**Oryza sativa Os10g0493600, Alpha-galactosidase**

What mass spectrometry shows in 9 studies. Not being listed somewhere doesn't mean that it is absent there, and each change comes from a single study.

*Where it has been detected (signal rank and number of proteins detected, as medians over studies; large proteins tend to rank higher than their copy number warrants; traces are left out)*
  seed [rank 430 of 6000 (1 study)]
  shoot (Oryza sativa with Rhizoctonia solani) [rank 460 of 4300 (1 study)]
  shoot [rank 480 of 4300 (1 study)]
  seedling [rank 520 of 4200 (1 study)]
  leaf [rank 900 of 6800 (6 studies, 310 to 1900)]
  leaf (Oryza sativa with Magnaporthe oryzae) [rank 540 of 2300 (1 study)]
  anther [rank 940 of 1700 (1 study)]

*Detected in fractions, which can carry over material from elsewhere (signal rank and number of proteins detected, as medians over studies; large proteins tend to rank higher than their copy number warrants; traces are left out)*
  shoot, extracellular vesicles [rank 610 of 3900 (1 study)]
  shoot, extracellular vesicles (Oryza sativa with Rhizoctonia solani) [rank 900 of 3300 (1 study)]

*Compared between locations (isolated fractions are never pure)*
  seed vs leaf — Oryza sativa — 1.6x higher (n=3)